**Fjoh_0237 – Pyrrolo-quinoline quinone repeat domain-containing protein in Flavobacterium johnsoniae [A5FNF3]**

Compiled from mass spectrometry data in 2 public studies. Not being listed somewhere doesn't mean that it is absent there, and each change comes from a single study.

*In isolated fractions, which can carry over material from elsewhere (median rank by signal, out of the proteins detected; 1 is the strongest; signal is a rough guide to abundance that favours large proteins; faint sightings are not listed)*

• cultured cells, soluble fraction  no. 81 of 2400 (1 study)
• cultured cells, membranes  no. 300 of 1800 (1 study)

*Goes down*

• membranes of Flavobacterium johnsoniae UW101 bamA depletion strain grown in CYE medium; BamA depletion (aTC removed 6 h) vs BamA induced (with aTC): 8.7-fold (n=3)